== aprA, Serralysin, Pseudomonas aeruginosa ==

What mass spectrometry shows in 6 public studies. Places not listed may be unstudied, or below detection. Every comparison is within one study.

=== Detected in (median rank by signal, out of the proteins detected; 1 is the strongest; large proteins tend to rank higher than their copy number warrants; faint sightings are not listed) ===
• cultured cells — rank 1800 of 3000 (2 studies, 1100 to 2600)

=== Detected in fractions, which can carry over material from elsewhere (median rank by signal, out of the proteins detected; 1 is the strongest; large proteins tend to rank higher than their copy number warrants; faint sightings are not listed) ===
• cultured cells, culture medium — rank 68 of 520 (2 studies, 34 to 100)

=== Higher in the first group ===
• nutrient-replete growth vs 48 h nitrogen starvation [Pseudomonas aeruginosa UCBPP-PA14 cells in MOPS minimal medium]: 4.7-fold (n=4)

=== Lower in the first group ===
• 10 µM D3 vs DMSO [Pseudomonas aeruginosa PAO1 cells]: 2.6-fold (n=4)

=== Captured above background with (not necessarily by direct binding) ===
• heme probe IW02 vs DMSO [probe-labelled, biotin-enriched proteins from Pseudomonas aeruginosa PAO1 cells]: quantified only in probe IW02 (n=4)